**Gallus gallus MYCBP2 – Isoform of A0A1D5P7R9, Uncharacterized protein**

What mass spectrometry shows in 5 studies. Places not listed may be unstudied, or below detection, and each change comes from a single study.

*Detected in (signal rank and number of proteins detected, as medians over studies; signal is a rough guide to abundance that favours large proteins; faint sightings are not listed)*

bursa of Fabricius (Gallus gallus with Reticuloendotheliosis virus): no. 480 of 5600 (1 study)
DT40 cells: no. 1400 of 6100 (1 study)
midbrain: no. 1900 of 5800 (1 study)
brain: no. 3100 of 6300 (1 study)

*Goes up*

day 6 vs day 1 of chondrogenic culture [chondrogenic micromass cultures from chicken embryonic limb bud chondroprogenitor cells]: 1.5× (n=3)

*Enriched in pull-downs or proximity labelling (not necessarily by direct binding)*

anti-GFP pull-down of PCM1-GFP vs IgG control pull-down [pull-downs of centriolar satellites from sucrose gradient fractions of chicken DT40 cells expressing PCM1-GFP]: 110× (n=5)
anti-GFP pull-down of PCM1-GFP vs IgG control pull-down, in STIL knockout cells [pull-downs of centriolar satellites from sucrose gradient fractions of chicken STIL knockout DT40 cells expressing PCM1-GFP]: 110× (n=4)
anti-GFP pull-down of PCM1-GFP vs IgG control pull-down, in CEP152 knockout cells [pull-downs of centriolar satellites from sucrose gradient fractions of chicken CEP152 knockout DT40 cells expressing PCM1-GFP]: 120× (n=3)